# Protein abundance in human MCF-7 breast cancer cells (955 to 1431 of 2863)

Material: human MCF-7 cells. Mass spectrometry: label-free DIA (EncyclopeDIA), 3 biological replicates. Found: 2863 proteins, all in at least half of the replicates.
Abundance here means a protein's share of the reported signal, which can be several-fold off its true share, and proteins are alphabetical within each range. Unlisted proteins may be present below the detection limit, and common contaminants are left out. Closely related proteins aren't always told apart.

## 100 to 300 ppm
gene	protein id	protein name
ABCD3	P28288	ATP-binding cassette sub-family D member 3
ABCE1	P61221	ATP-binding cassette sub-family E member 1
ACAA1	P09110	3-ketoacyl-CoA thiolase, peroxisomal
ACSL3	O95573	Fatty acid CoA ligase Acsl3
ADH5	P11766	Alcohol dehydrogenase class-3
AHCYL1	O43865	S-adenosylhomocysteine hydrolase-like protein 1
AIMP1	Q12904	Aminoacyl tRNA synthase complex-interacting multifunctional protein 1
AIP	O00170	AH receptor-interacting protein
AK1	P00568	Adenylate kinase isoenzyme 1
AKR7A2	O43488	Aflatoxin B1 aldehyde reductase member 2
ALDH16A1	Q8IZ83	Aldehyde dehydrogenase family 16 member A1
ALDH3A2	P51648	Aldehyde dehydrogenase family 3 member A2
ALDH4A1	P30038	Delta-1-pyrroline-5-carboxylate dehydrogenase, mitochondrial
ALDH6A1	Q02252	Methylmalonate-semialdehyde/malonate-semialdehyde dehydrogenase [acylating], mitochondrial
ANXA3	P12429	Annexin A3
AP1G1	O43747	AP-1 complex subunit gamma-1
API5	Q9BZZ5	Apoptosis inhibitor 5
ARF5	P84085	ADP-ribosylation factor 5
ARF6	P62330	ADP-ribosylation factor 6
ARHGAP1	Q07960	Rho GTPase-activating protein 1
ARL3	P36405	ADP-ribosylation factor-like protein 3
ARMT1	Q9H993	Damage-control phosphatase ARMT1
ASNS	P08243	Asparagine synthetase [glutamine-hydrolyzing]
ATP2B1	P20020	Plasma membrane calcium-transporting ATPase 1
ATP4A	P20648	Potassium-transporting ATPase alpha chain 1
ATP5PF	P18859	ATP synthase peripheral stalk subunit F6, mitochondrial
ATP6V1A	P38606	V-type proton ATPase catalytic subunit A
ATP6V1B2	P21281	V-type proton ATPase subunit B, brain isoform
BCAS1	O75363	Breast carcinoma-amplified sequence 1
BCLAF1	Q9NYF8	Bcl-2-associated transcription factor 1
BDH1	Q02338	D-beta-hydroxybutyrate dehydrogenase, mitochondrial
BSG	P35613	Basigin
BTF3	P20290	Transcription factor BTF3
CALU	O43852	Calumenin
CBR3	O75828	Carbonyl reductase [NADPH] 3
CD2BP2	O95400	CD2 antigen cytoplasmic tail-binding protein 2
CD44	P16070	CD44 antigen
CDH1	P12830	Cadherin-1
CENPV	Q7Z7K6	Centromere protein V
CHMP4B	Q9H444	Charged multivesicular body protein 4b
CIRBP	Q14011	Cold-inducible RNA-binding protein
CLNS1A	P54105	Methylosome subunit pICln
CMPK1	P30085	UMP-CMP kinase
COPE	O14579	Coatomer subunit epsilon
COPS3	Q9UNS2	COP9 signalosome complex subunit 3
COPZ1	P61923	Coatomer subunit zeta-1
COX5B	P10606	Cytochrome c oxidase subunit 5B, mitochondrial
CPSF6	Q16630	Cleavage and polyadenylation specificity factor subunit 6
CSTF2	P33240	Cleavage stimulation factor subunit 2
CTPS1	P17812	CTP synthase 1
CTSB	P07858	Cathepsin B
CYB5A	P00167	Cytochrome b5
CYB5R3	P00387	NADH-cytochrome b5 reductase 3
CYCS	P99999	Cytochrome c
DARS2	Q6PI48	Aspartate--tRNA ligase, mitochondrial
DCTN1	Q14203	Dynactin subunit 1
DDX18	Q9NVP1	ATP-dependent RNA helicase DDX18
DDX42	Q86XP3	ATP-dependent RNA helicase DDX42
DDX50	Q9BQ39	ATP-dependent RNA helicase DDX50
DERL1	Q9BUN8	Derlin-1
DKC1	O60832	H/ACA ribonucleoprotein complex subunit DKC1
DPM1	O60762	Dolichol-phosphate mannosyltransferase subunit 1
DPP7	Q9UHL4	Dipeptidyl peptidase 2
DTYMK	P23919	Thymidylate kinase
DUT	P33316	Deoxyuridine 5'-triphosphate nucleotidohydrolase, mitochondrial
EBNA1BP2	Q99848	Probable rRNA-processing protein EBP2
EDC4	Q6P2E9	Enhancer of mRNA-decapping protein 4
EDF1	O60869	Endothelial differentiation-related factor 1
EEA1	Q15075	Early endosome antigen 1
EHD4	Q9H223	EH domain-containing protein 4
EIF4E	P06730	Eukaryotic translation initiation factor 4E
EIF4G3	O43432	Eukaryotic translation initiation factor 4 gamma 3
ELAC2	Q9BQ52	Zinc phosphodiesterase ELAC protein 2
ELOC	Q15369	Elongin-C
EPCAM	P16422	Epithelial cell adhesion molecule
EPHX1	P07099	Epoxide hydrolase 1
ERH	P84090	Enhancer of rudimentary homolog
FAF2	Q96CS3	FAS-associated factor 2
FAM98B	Q52LJ0	Protein FAM98B
FARSA	Q9Y285	Phenylalanine--tRNA ligase alpha subunit
FDPS	P14324	Farnesyl pyrophosphate synthase
FKBP8	Q14318	Peptidyl-prolyl cis-trans isomerase FKBP8
FTSJ3	Q8IY81	pre-rRNA 2'-O-ribose RNA methyltransferase FTSJ3
FUBP3	Q96I24	Far upstream element-binding protein 3
GDPD3	Q7L5L3	Lysophospholipase D GDPD3
GLOD4	Q9HC38	Glyoxalase domain-containing protein 4
GNPDA1	P46926	Glucosamine-6-phosphate deaminase 1
GNS	P15586	N-acetylglucosamine-6-sulfatase
GPX4	P36969	Phospholipid hydroperoxide glutathione peroxidase GPX4
GSTO1	P78417	Glutathione S-transferase omega-1
H1-0	P07305	Histone H1.0
HACD3	Q9P035	Very-long-chain (3R)-3-hydroxyacyl-CoA dehydratase 3
HAT1	O14929	Histone acetyltransferase type B catalytic subunit
HEBP2	Q9Y5Z4	Heme-binding protein 2
HEXB	P07686	Beta-hexosaminidase subunit beta
HGS	O14964	Hepatocyte growth factor-regulated tyrosine kinase substrate
HID1	Q8IV36	Protein HID1
HINT1	P49773	Adenosine 5'-monophosphoramidase HINT1
HMGCL	P35914	Hydroxymethylglutaryl-CoA lyase, mitochondrial
HMGCS1	Q01581	Hydroxymethylglutaryl-CoA synthase, cytoplasmic
HTATIP2	Q9BUP3	Protein HTATIP2
IARS2	Q9NSE4	Isoleucine--tRNA ligase, mitochondrial
IPO5	O00410	Importin-5
IPO7	O95373	Importin-7
ISOC2	Q96AB3	Isochorismatase domain-containing protein 2
KIF5C	O60282	Kinesin heavy chain isoform 5C
KLC1	Q07866	Kinesin light chain 1
KRT20	P35900	Keratin, type I cytoskeletal 20
LAMP1	P11279	Lysosome-associated membrane glycoprotein 1
LARP1	Q6PKG0	La-related protein 1
LARP1B	Q659C4	La-related protein 1B
LGALS1	P09382	Galectin-1
LGALS3BP	Q08380	Galectin-3-binding protein
LSM2	Q9Y333	U6 snRNA-associated Sm-like protein LSm2
LUC7L	Q9NQ29	Putative RNA-binding protein Luc7-like 1
LYPLA1	O75608	Acyl-protein thioesterase 1
MANF	P55145	Mesencephalic astrocyte-derived neurotrophic factor
MAPK3	P27361	Mitogen-activated protein kinase 3
MAT2B	Q9NZL9	Methionine adenosyltransferase 2 subunit beta
MAVS	Q7Z434	Mitochondrial antiviral-signaling protein
MGST1	P10620	Microsomal glutathione S-transferase 1
MMUT	P22033	Methylmalonyl-CoA mutase, mitochondrial
MRPL12	P52815	Large ribosomal subunit protein bL12m
MSH2	P43246	DNA mismatch repair protein Msh2
MSH6	P52701	DNA mismatch repair protein Msh6
MTDH	Q86UE4	Protein LYRIC
MTPN	P58546	Myotrophin
MTREX	P42285	Exosome RNA helicase MTR4
MYBBP1A	Q9BQG0	Myb-binding protein 1A
MYDGF	Q969H8	Myeloid-derived growth factor
MYH10	P35580	Myosin-10
MYO1B	O43795	Unconventional myosin-Ib
MYO6	Q9UM54	Unconventional myosin-VI
NAGK	Q9UJ70	N-acetyl-D-glucosamine kinase
NAXE	Q8NCW5	NAD(P)H-hydrate epimerase
NCBP1	Q09161	Nuclear cap-binding protein subunit 1
NDUFA13	Q9P0J0	NADH dehydrogenase [ubiquinone] 1 alpha subcomplex subunit 13
NDUFB10	O96000	NADH dehydrogenase [ubiquinone] 1 beta subcomplex subunit 10
NDUFS8	O00217	NADH dehydrogenase [ubiquinone] iron-sulfur protein 8, mitochondrial
NEDD8	Q15843	Ubiquitin-like protein NEDD8
NIPSNAP1	Q9BPW8	Protein NipSnap homolog 1
NOLC1	Q14978	Nucleolar and coiled-body phosphoprotein 1
NT5DC1	Q5TFE4	5'-nucleotidase domain-containing protein 1
NUCB1	Q02818	Nucleobindin-1
NUP155	O75694	Nuclear pore complex protein Nup155
NUP210	Q8TEM1	Nuclear pore membrane glycoprotein 210
PABPN1	Q86U42	Polyadenylate-binding protein 2
PAPSS1	O43252	Bifunctional 3'-phosphoadenosine 5'-phosphosulfate synthase 1
PDCD5	O14737	Programmed cell death protein 5
PDXDC2P	Q6P474	Putative pyridoxal-dependent decarboxylase domain-containing protein 2
PFDN2	Q9UHV9	Prefoldin subunit 2
PFDN4	Q9NQP4	Prefoldin subunit 4
PGM2	Q96G03	Phosphopentomutase
PLCG1	P19174	1-phosphatidylinositol 4,5-bisphosphate phosphodiesterase gamma-1
PLD3	Q8IV08	5'-3' exonuclease PLD3
PLOD3	O60568	Multifunctional procollagen lysine hydroxylase and glycosyltransferase LH3
PMPCA	Q10713	Mitochondrial-processing peptidase subunit alpha
PNN	Q9H307	Pinin
PRKAR2A	P13861	cAMP-dependent protein kinase type II-alpha regulatory subunit
PRMT5	O14744	Protein arginine N-methyltransferase 5
PRPF4	O43172	U4/U6 small nuclear ribonucleoprotein Prp4
PSMD14	O00487	26S proteasome non-ATPase regulatory subunit 14
PSMD4	P55036	26S proteasome non-ATPase regulatory subunit 4
PSMD9	O00233	26S proteasome non-ATPase regulatory subunit 9
PSME3	P61289	Proteasome activator complex subunit 3
PTGR1	Q14914	Prostaglandin reductase 1
PYCR1	P32322	Pyrroline-5-carboxylate reductase 1, mitochondrial
PYM1	Q9BRP8	Partner of Y14 and mago
RAB1B	Q9H0U4	Ras-related protein Rab-1B
RAB3A	P20336	Ras-related protein Rab-3A
RAB5A	P20339	Ras-related protein Rab-5A
RAVER1	Q8IY67	Ribonucleoprotein PTB-binding 1
RBM25	P49756	RNA-binding protein 25
RHOA	P61586	Transforming protein RhoA
RNPS1	Q15287	RNA-binding protein with serine-rich domain 1
RO60	P10155	RNA-binding protein RO60
RPA1	P27694	Replication protein A 70 kDa DNA-binding subunit
RPL19	P84098	Large ribosomal subunit protein eL19
RPL31	P62899	Large ribosomal subunit protein eL31
RPL7L1	Q6DKI1	Ribosomal protein uL30-like
RPS26	P62854	Small ribosomal subunit protein eS26
RPS27A	P62979	Ubiquitin-ribosomal protein eS31 fusion protein
RPS6KB1	P23443	Ribosomal protein S6 kinase beta-1
RRM1	P23921	Ribonucleoside-diphosphate reductase large subunit
RRM2	P31350	Ribonucleoside-diphosphate reductase subunit M2
SAE1	Q9UBE0	SUMO-activating enzyme subunit 1
SAFB	Q15424	Scaffold attachment factor B1
SEC16A	O15027	Protein transport protein Sec16A
SF3A1	Q15459	Splicing factor 3A subunit 1
SF3A3	Q12874	Splicing factor 3A subunit 3
SF3B6	Q9Y3B4	Splicing factor 3B subunit 6
SKP1	P63208	S-phase kinase-associated protein 1
SLIRP	Q9GZT3	SRA stem-loop-interacting RNA-binding protein, mitochondrial
SMARCC2	Q8TAQ2	SWI/SNF complex subunit SMARCC2
SMC3	Q9UQE7	Structural maintenance of chromosomes protein 3
SMU1	Q2TAY7	WD40 repeat-containing protein SMU1
SNX2	O60749	Sorting nexin-2
SPAG9	O60271	C-Jun-amino-terminal kinase-interacting protein 4
SPCS3	P61009	Signal peptidase complex subunit 3
SPTBN2	O15020	Spectrin beta chain, non-erythrocytic 2
SRI	P30626	Sorcin
SRRT	Q9BXP5	Serrate RNA effector molecule homolog
STUB1	Q9UNE7	E3 ubiquitin-protein ligase CHIP
SUCLA2	Q9P2R7	Succinate--CoA ligase [ADP-forming] subunit beta, mitochondrial
TCEA1	P23193	Transcription elongation factor A protein 1
TCERG1	O14776	Transcription elongation regulator 1
TECR	Q9NZ01	Very-long-chain enoyl-CoA reductase
TMOD3	Q9NYL9	Tropomodulin-3
TOMM40	O96008	Mitochondrial import receptor subunit TOM40 homolog
TPD52	P55327	Tumor protein D52
TPD52L1	Q16890	Tumor protein D53
TRA2A	Q13595	Transformer-2 protein homolog alpha
TSFM	P43897	Elongation factor Ts, mitochondrial
TUBA1C	Q9BQE3	Tubulin alpha-1C chain
TWF1	Q12792	Twinfilin-1
UBAP2L	Q14157	Ubiquitin-associated protein 2-like
UFD1	Q92890	Ubiquitin recognition factor in ER-associated degradation protein 1
UQCRH	P07919	Cytochrome b-c1 complex subunit 6, mitochondrial
USO1	O60763	General vesicular transport factor p115
USP39	Q53GS9	Ubiquitin carboxyl-terminal hydrolase 39
USP7	Q93009	Ubiquitin carboxyl-terminal hydrolase 7
VBP1	P61758	Prefoldin subunit 3
VPS45	Q9NRW7	Vacuolar protein sorting-associated protein 45
WDR5	P61964	WD repeat-containing protein 5
XPO1	O14980	Exportin-1
XPO5	Q9HAV4	Exportin-5
ZC3HAV1	Q7Z2W4	Zinc finger CCCH-type antiviral protein 1
ZYX	Q15942	Zyxin

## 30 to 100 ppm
gene	accession	protein
ACAA2	P42765	3-ketoacyl-CoA thiolase, mitochondrial
ACADSB	P45954	Short/branched chain specific acyl-CoA dehydrogenase, mitochondrial
ACAT1	P24752	Acetyl-CoA acetyltransferase, mitochondrial
ACAT2	Q9BWD1	Acetyl-CoA acetyltransferase, cytosolic
ACBD3	Q9H3P7	Golgi resident protein GCP60
ACO1	P21399	Cytoplasmic aconitate hydratase
ACOX1	Q15067	Peroxisomal acyl-coenzyme A oxidase 1
ACOX3	O15254	Peroxisomal acyl-coenzyme A oxidase 3
ACSF2	Q96CM8	Medium-chain acyl-CoA ligase ACSF2, mitochondrial
ADD1	P35611	Alpha-adducin
ADI1	Q9BV57	Acireductone dioxygenase
ADK	P55263	Adenosine kinase
ADSS2	P30520	Adenylosuccinate synthetase isozyme 2
ALDH9A1	P49189	4-trimethylaminobutyraldehyde dehydrogenase
AP2M1	Q96CW1	AP-2 complex subunit mu
ARFIP1	P53367	Arfaptin-1
ARL1	P40616	ADP-ribosylation factor-like protein 1
ARL6IP5	O75915	PRA1 family protein 3
ARPC1A	Q92747	Actin-related protein 2/3 complex subunit 1A
ARRB1	P49407	Beta-arrestin-1
ASMTL	O95671	Probable bifunctional dTTP/UTP pyrophosphatase/methyltransferase protein
ATP6V0D1	P61421	V-type proton ATPase subunit d 1
BAG3	O95817	BAG family molecular chaperone regulator 3
BAZ1B	Q9UIG0	Tyrosine-protein kinase BAZ1B
BCAS2	O75934	Pre-mRNA-splicing factor SPF27
BZW1	Q7L1Q6	eIF5-mimic protein 2
BZW2	Q9Y6E2	eIF5-mimic protein 1
C1QBP	Q07021	Complement component 1 Q subcomponent-binding protein, mitochondrial
CAPG	P40121	Macrophage-capping protein
CBS	P35520	Cystathionine beta-synthase
CCDC124	Q96CT7	Coiled-coil domain-containing protein 124
CDC27	P30260	Cell division cycle protein 27 homolog
CDK1	P06493	Cyclin-dependent kinase 1
CHD3	Q12873	Chromodomain-helicase-DNA-binding protein 3
CHLSN	Q9BRJ6	Protein cholesin
CHMP5	Q9NZZ3	Charged multivesicular body protein 5
CKMT1A	P12532	Creatine kinase U-type, mitochondrial
CLINT1	Q14677	Clathrin interactor 1
CLU	P10909	Clusterin
COPS4	Q9BT78	COP9 signalosome complex subunit 4
CORO7	P57737	Coronin-7
CPNE1	Q99829	Copine-1
CPS1	P31327	Carbamoyl-phosphate synthase [ammonia], mitochondrial
CPSF1	Q10570	Cleavage and polyadenylation specificity factor subunit 1
CPSF7	Q8N684	Cleavage and polyadenylation specificity factor subunit 7
CPT2	P23786	Carnitine O-palmitoyltransferase 2, mitochondrial
CRYBG1	Q9Y4K1	Beta/gamma crystallin domain-containing protein 1
CTSL	P07711	Procathepsin L
CYP51A1	Q16850	Lanosterol 14-alpha demethylase
DDAH2	O95865	Putative hydrolase DDAH2
DDB2	Q92466	DNA damage-binding protein 2
DDX47	Q9H0S4	Probable ATP-dependent RNA helicase DDX47
DENR	O43583	Density-regulated protein
DHCR24	Q15392	Delta(24)-sterol reductase
DHRS7	Q9Y394	Dehydrogenase/reductase SDR family member 7
DLAT	P10515	Dihydrolipoyllysine-residue acetyltransferase component of pyruvate dehydrogenase complex, mitochondrial
DNAJA1	P31689	DnaJ homolog subfamily A member 1
DNAJA2	O60884	DnaJ homolog subfamily A member 2
DNAJC3	Q13217	DnaJ homolog subfamily C member 3
DNM1L	O00429	Dynamin-1-like protein
DYNC1LI2	O43237	Cytoplasmic dynein 1 light intermediate chain 2
DYNLL1	P63167	Dynein light chain 1, cytoplasmic
EFHD2	Q96C19	EF-hand domain-containing protein D2
EIF2A	Q9BY44	Eukaryotic translation initiation factor 2A
EIF3K	Q9UBQ5	Eukaryotic translation initiation factor 3 subunit K
EIF3M	Q7L2H7	Eukaryotic translation initiation factor 3 subunit M
EIF4A2	Q14240	Eukaryotic initiation factor 4A-II
ELOB	Q15370	Elongin-B
EMG1	Q92979	Ribosomal RNA small subunit methyltransferase NEP1
EML2	O95834	Echinoderm microtubule-associated protein-like 2
EPS15L1	Q9UBC2	Epidermal growth factor receptor substrate 15-like 1
ERLIN1	O75477	Erlin-1
ESD	P10768	S-formylglutathione hydrolase
ESRP1	Q6NXG1	Epithelial splicing regulatory protein 1
ESYT2	A0FGR8	Extended synaptotagmin-2
FAM83H	Q6ZRV2	Protein FAM83H
FAM98A	Q8NCA5	Protein FAM98A
FDFT1	P37268	Squalene synthase
FKBP1A	P62942	Peptidyl-prolyl cis-trans isomerase FKBP1A
FLII	Q13045	Protein flightless-1 homolog
FLOT1	O75955	Flotillin-1
FOXA1	P55317	Hepatocyte nuclear factor 3-alpha
FXR1	P51114	RNA-binding protein FXR1
GATAD2A	Q86YP4	Transcriptional repressor p66-alpha
GEMIN5	Q8TEQ6	Gem-associated protein 5
GFM1	Q96RP9	Elongation factor G, mitochondrial
GFPT2	O94808	Glutamine--fructose-6-phosphate aminotransferase [isomerizing] 2
GGH	Q92820	Gamma-glutamyl hydrolase
GIPC1	O14908	PDZ domain-containing protein GIPC1
GLA	P06280	Alpha-galactosidase A
GMPPA	Q96IJ6	Mannose-1-phosphate guanylyltransferase regulatory subunit alpha
GNA13	Q14344	Guanine nucleotide-binding protein subunit alpha-13
GNAI1	P63096	Guanine nucleotide-binding protein G(i) subunit alpha-1
GNPNAT1	Q96EK6	Glucosamine 6-phosphate N-acetyltransferase
GOLPH3	Q9H4A6	Golgi phosphoprotein 3
GPS1	Q13098	COP9 signalosome complex subunit 1
GSPT1	P15170	Eukaryotic peptide chain release factor GTP-binding subunit ERF3A
HDAC2	Q92769	Histone deacetylase 2
HEXA	P06865	Beta-hexosaminidase subunit alpha
HM13	Q8TCT9	Signal peptide peptidase
HSDL1	Q3SXM5	Inactive hydroxysteroid dehydrogenase-like protein 1
HSPBP1	Q9NZL4	Hsp70-binding protein 1
IDI1	Q13907	Isopentenyl-diphosphate Delta-isomerase 1
ILVBL	A1L0T0	2-hydroxyacyl-CoA lyase 2
KPNA5	O15131	Importin subunit alpha-6
KRT7	P08729	Keratin, type II cytoskeletal 7
L1RE1	Q9UN81	LINE-1 retrotransposable element ORF1 protein
LAMTOR1	Q6IAA8	Ragulator complex protein LAMTOR1
LARP4B	Q92615	La-related protein 4B
LETM1	O95202	Mitochondrial proton/calcium exchanger protein
LRRFIP1	Q32MZ4	Leucine-rich repeat flightless-interacting protein 1
LSM8	O95777	U6 snRNA-associated Sm-like protein LSm8
LSR	Q86X29	Lipolysis-stimulated lipoprotein receptor
MACROD1	Q9BQ69	ADP-ribose glycohydrolase MACROD1
MARCKS	P29966	Myristoylated alanine-rich C-kinase substrate
MCCC1	Q96RQ3	Methylcrotonoyl-CoA carboxylase subunit alpha, mitochondrial
MISP	Q8IVT2	Mitotic interactor and substrate of PLK1
MKI67	P46013	Proliferation marker protein Ki-67
MLEC	Q14165	Malectin
MRPL37	Q9BZE1	Large ribosomal subunit protein mL37
MRPL49	Q13405	Large ribosomal subunit protein mL49
MRPS23	Q9Y3D9	Small ribosomal subunit protein mS23
MRPS9	P82933	Small ribosomal subunit protein uS9m
MRTO4	Q9UKD2	mRNA turnover protein 4 homolog
MSI2	Q96DH6	RNA-binding protein Musashi homolog 2
MTHFD1L	Q6UB35	Monofunctional C1-tetrahydrofolate synthase, mitochondrial
MYCBP	Q99417	c-Myc-binding protein
NAA15	Q9BXJ9	N-alpha-acetyltransferase 15, NatA auxiliary subunit
NAT10	Q9H0A0	RNA cytidine acetyltransferase
NCBP2	P52298	Nuclear cap-binding protein subunit 2
NDUFA10	O95299	NADH dehydrogenase [ubiquinone] 1 alpha subcomplex subunit 10, mitochondrial
NDUFA5	Q16718	NADH dehydrogenase [ubiquinone] 1 alpha subcomplex subunit 5
NDUFA9	Q16795	NADH dehydrogenase [ubiquinone] 1 alpha subcomplex subunit 9, mitochondrial
NDUFS2	O75306	NADH dehydrogenase [ubiquinone] iron-sulfur protein 2, mitochondrial
NDUFV1	P49821	NADH dehydrogenase [ubiquinone] flavoprotein 1, mitochondrial
NHP2	Q9NX24	H/ACA ribonucleoprotein complex subunit 2
NMT1	P30419	Glycylpeptide N-tetradecanoyltransferase 1
NNT	Q13423	NAD(P) transhydrogenase, mitochondrial
NPLOC4	Q8TAT6	Nuclear protein localization protein 4 homolog
NSFL1C	Q9UNZ2	NSFL1 cofactor p47
NTMT1	Q9BV86	N-terminal Xaa-Pro-Lys N-methyltransferase 1
NUBP2	Q9Y5Y2	Cytosolic Fe-S cluster assembly factor NUBP2
NUP93	Q8N1F7	Nuclear pore complex protein Nup93
OGFR	Q9NZT2	Opioid growth factor receptor
PABPC4	Q13310	Polyadenylate-binding protein 4
PACSIN3	Q9UKS6	Protein kinase C and casein kinase substrate in neurons protein 3
PAFAH1B1	P43034	Platelet-activating factor acetylhydrolase IB subunit beta
PAK2	Q13177	Serine/threonine-protein kinase PAK 2
PBDC1	Q9BVG4	Protein PBDC1
PCYT1A	P49585	Choline-phosphate cytidylyltransferase A
PDCD10	Q9BUL8	Programmed cell death protein 10
PDS5A	Q29RF7	Sister chromatid cohesion protein PDS5 homolog A
PFAS	O15067	Phosphoribosylformylglycinamidine synthase
PGAM5	Q96HS1	Serine/threonine-protein phosphatase PGAM5, mitochondrial
PITPNB	P48739	Phosphatidylinositol transfer protein beta isoform
PKN2	Q16513	Serine/threonine-protein kinase N2
POLDIP2	Q9Y2S7	Polymerase delta-interacting protein 2
PPME1	Q9Y570	Protein phosphatase methylesterase 1
PPP1R12A	O14974	Protein phosphatase 1 regulatory subunit 12A
PPP1R14B	Q96C90	Protein phosphatase 1 regulatory subunit 14B
PPP1R7	Q15435	Protein phosphatase 1 regulatory subunit 7
PPP5C	P53041	Serine/threonine-protein phosphatase 5
PPT1	P50897	Palmitoyl-protein thioesterase 1
PRAF2	O60831	PRA1 family protein 2
PREP	P48147	Prolyl endopeptidase
PRPF40A	O75400	Pre-mRNA-processing factor 40 homolog A
PRPSAP2	O60256	Phosphoribosyl pyrophosphate synthase-associated protein 2
PRRC1	Q96M27	Protein PRRC1
PSMD8	P48556	26S proteasome non-ATPase regulatory subunit 8
PTGES2	Q9H7Z7	Prostaglandin E synthase 2
PUM3	Q15397	Pumilio homolog 3
PYCARD	Q9ULZ3	Apoptosis-associated speck-like protein containing a CARD
PYCR2	Q96C36	Pyrroline-5-carboxylate reductase 2
RAB5B	P61020	Ras-related protein Rab-5B
RAE1	P78406	mRNA export factor RAE1
RANBP2	P49792	E3 SUMO-protein ligase RanBP2
RBBP7	Q16576	Histone-binding protein RBBP7
RBM4	Q9BWF3	RNA-binding protein 4
RBM4B	Q9BQ04	RNA-binding protein 4B
RCN2	Q14257	Reticulocalbin-2
RFC2	P35250	Replication factor C subunit 2
RHOT2	Q8IXI1	Mitochondrial Rho GTPase 2
RMDN1	Q96DB5	Regulator of microtubule dynamics protein 1
RMDN3	Q96TC7	Regulator of microtubule dynamics protein 3
RNASET2	O00584	Ribonuclease T2
RPA3	P35244	Replication protein A 14 kDa subunit
RPL27	P61353	Large ribosomal subunit protein eL27
RPL37A	P61513	Large ribosomal subunit protein eL43
RPL38	P63173	Large ribosomal subunit protein eL38
RPS15	P62841	Small ribosomal subunit protein uS19
SAR1B	Q9Y6B6	Small COPII coat GTPase SAR1B
SART1	O43290	U4/U6.U5 tri-snRNP-associated protein 1
SART3	Q15020	Spliceosome associated factor 3, U4/U6 recycling protein
SCAMP3	O14828	Secretory carrier-associated membrane protein 3
SCFD1	Q8WVM8	Sec1 family domain-containing protein 1
SCRN1	Q12765	Secernin-1
SCYL1	Q96KG9	N-terminal kinase-like protein
SEC23B	Q15437	Protein transport protein Sec23B
SEPHS1	P49903	Selenide, water dikinase 1
SEPTIN8	Q92599	Septin-8
SERBP1	Q8NC51	SERPINE1 mRNA-binding protein 1
SET	Q01105	Protein SET
SF3B4	Q15427	Splicing factor 3B subunit 4
SGPL1	O95470	Sphingosine-1-phosphate lyase 1
SLC25A13	Q9UJS0	Electrogenic aspartate/glutamate antiporter SLC25A13, mitochondrial
SMC4	Q9NTJ3	Structural maintenance of chromosomes protein 4
SNRPC	P09234	U1 small nuclear ribonucleoprotein C
SNX1	Q13596	Sorting nexin-1
SORD	Q00796	Sorbitol dehydrogenase
SPTLC2	O15270	Serine palmitoyltransferase 2
SQOR	Q9Y6N5	Sulfide:quinone oxidoreductase, mitochondrial
SRP9	P49458	Signal recognition particle 9 kDa protein
STT3A	P46977	Dolichyl-diphosphooligosaccharide--protein glycosyltransferase subunit STT3A
STX7	O15400	Syntaxin-7
STXBP3	O00186	Syntaxin-binding protein 3
TBCB	Q99426	Tubulin-folding cofactor B
TBL2	Q9Y4P3	Transducin beta-like protein 2
TBL3	Q12788	Transducin beta-like protein 3
TBRG4	Q969Z0	FAST kinase domain-containing protein 4
TCOF1	Q13428	Treacle protein
TIMM13	Q9Y5L4	Mitochondrial import inner membrane translocase subunit Tim13
TIMM44	O43615	Mitochondrial import inner membrane translocase subunit TIM44
TIMM50	Q3ZCQ8	Mitochondrial import inner membrane translocase subunit TIM50
TJP1	Q07157	Tight junction protein 1
TK1	P04183	Thymidine kinase, cytosolic
TKFC	Q3LXA3	Triokinase/FMN cyclase
TMED10	P49755	Transmembrane emp24 domain-containing protein 10
TMEM43	Q9BTV4	Transmembrane protein 43
TMSB4X	P62328	Thymosin beta-4
TOM1L2	Q6ZVM7	TOM1-like protein 2
TOR1A	O14656	Torsin-1A
TPBG	Q13641	Trophoblast glycoprotein
TSN	Q15631	Translin
TTLL12	Q14166	Tubulin--tyrosine ligase-like protein 12
UBE2K	P61086	Ubiquitin-conjugating enzyme E2 K
UBE4A	Q14139	Ubiquitin conjugation factor E4 A
UBR4	Q5T4S7	E3 ubiquitin-protein ligase UBR4
UBTF	P17480	Nucleolar transcription factor 1
UBXN4	Q92575	UBX domain-containing protein 4
UCHL1	P09936	Ubiquitin carboxyl-terminal hydrolase isozyme L1
UCHL5	Q9Y5K5	Ubiquitin carboxyl-terminal hydrolase isozyme L5
UHRF1	Q96T88	E3 ubiquitin-protein ligase UHRF1
UQCRB	P14927	Cytochrome b-c1 complex subunit 7
USP9X	Q93008	Ubiquitin carboxyl-terminal hydrolase 9X
VASP	P50552	Vasodilator-stimulated phosphoprotein
WDR77	Q9BQA1	Methylosome protein WDR77
YLPM1	P49750	YLP motif-containing protein 1
ZC3H14	Q6PJT7	Zinc finger CCCH domain-containing protein 14
ZFR	Q96KR1	Zinc finger RNA-binding protein